Saccharomyces cerevisiae EFG1 rRNA-processing protein EFG1 [Q3E705]

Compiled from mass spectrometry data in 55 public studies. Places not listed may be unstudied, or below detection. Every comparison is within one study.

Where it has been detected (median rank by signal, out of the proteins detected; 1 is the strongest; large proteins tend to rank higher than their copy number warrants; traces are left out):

• cultured cells; rank 1500 of 3600 (46 studies, middle half 1200 to 2000)

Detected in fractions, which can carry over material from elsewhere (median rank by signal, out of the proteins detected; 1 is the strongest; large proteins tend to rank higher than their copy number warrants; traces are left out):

• cultured cells, 78,000 g pellet; rank 540 of 2800 (1 study)
• cultured cells, 24,000 g pellet; rank 740 of 3400 (1 study)
• cultured cells, chromatin; rank 1000 of 4300 (2 studies, 1000 to 1100)
• cultured cells, nucleus; rank 970 of 3300 (1 study)
• cultured cells, 12,000 g pellet; rank 1000 of 3600 (1 study)

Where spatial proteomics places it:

• nucleus; yeast cells

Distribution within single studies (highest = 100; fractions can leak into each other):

• fractions of cultured cells: 78,000 g pellet 100, 24,000 g pellet 80, 12,000 g pellet 59, 6,000 g pellet 42, down to cytosol 24

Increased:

• Saccharomyces cerevisiae cells | 2 h recovery vs YPE growth, wild type | 1.9-fold (n=3)

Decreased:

• wild-type Saccharomyces cerevisiae cells grown in SCD medium | tunicamycin (4 h) vs untreated | 2.8-fold (n=4)
• wild-type Saccharomyces cerevisiae cells grown in SCD medium | tunicamycin (4 h) vs untreated, in rpn4 deletion cells | 2-fold (n=4)
• chromatin fraction of alpha-factor G1-arrested Saccharomyces cerevisiae cells | Zeocin vs untreated, in wild-type cells | 1.9-fold (n=3)
• Saccharomyces cerevisiae cells | 37 °C for 60 min vs 25 °C, Hsf1-depleted Msn2/4-deleted cells | 1.7-fold (n=3)
• whole-cell homogenate of Saccharomyces cerevisiae (strain SSY122) cells grown in SCD medium | 2 ug/ml tunicamycin (3 h) vs untreated | 1.8-fold (n=3)

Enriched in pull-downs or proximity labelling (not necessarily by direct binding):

• TAP-tag purifications from Saccharomyces cerevisiae cells vs total protein extract of Saccharomyces cerevisiae cells | Pab1-TAP pull-down vs total extract | 6.5-fold (n=3)
• Saccharomyces cerevisiae eIF2A-TAP strain with catalytic-dead Xrn1 (D206A), grown in YPGlu medium | eIF2A-TAP pull-down vs total lysate input | 5.6-fold (n=6)
• GFP-Trap pull-downs from baker's yeast cells | Pwp2-GFP pull-down vs GFP alone, both with empty vector | 3.5-fold (n=4)
• GFP-Trap pull-downs from baker's yeast cells | Pwp2-GFP pull-down vs GFP alone, both with b2-DHFR clogger induced | 2.4-fold (n=4)
• GFP-Trap pull-downs from baker's yeast cells | Utp18-GFP pull-down vs GFP alone, both with empty vector | 2.8-fold (n=4)
• GFP-Trap pull-downs from baker's yeast cells | Utp18-GFP pull-down vs GFP alone, both with b2-DHFR clogger induced | 2.1-fold (n=4)
• anti-FLAG pull-downs from Saccharomyces cerevisiae cells | FLAG-tagged Jlp2 pull-down vs HA-tagged Jlp2 control | 6.8-fold (n=4)

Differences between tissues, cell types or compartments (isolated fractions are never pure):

• high-speed sedimentation fractions of cross-linked lysate of Saccharomyces cerevisiae cells expressing Myc-tagged Tpk3 | pellet vs supernatant fraction, unstressed | quantified only in pellet unstressed (n=3)